Title: Helicobacter pylori fabZ, 3-hydroxyacyl-[acyl-carrier-protein] dehydratase FabZ

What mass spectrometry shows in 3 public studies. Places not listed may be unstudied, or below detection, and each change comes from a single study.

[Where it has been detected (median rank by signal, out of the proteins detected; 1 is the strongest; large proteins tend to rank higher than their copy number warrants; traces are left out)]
- cultured cells [no. 210 of 1100 (3 studies, 180 to 440)]

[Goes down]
- trypsin shaving vs no trypsin, 10 min, unfixed cells [shaving supernatant of live Helicobacter pylori strain J99 cells]: 3.7× (n=4)
- trypsin shaving vs no trypsin, 20 min, unfixed cells [shaving supernatant of live Helicobacter pylori strain J99 cells]: 9.4× (n=4)
- trypsin shaving vs no trypsin, 30 min, unfixed cells [shaving supernatant of live Helicobacter pylori strain J99 cells]: 3.8× (n=4)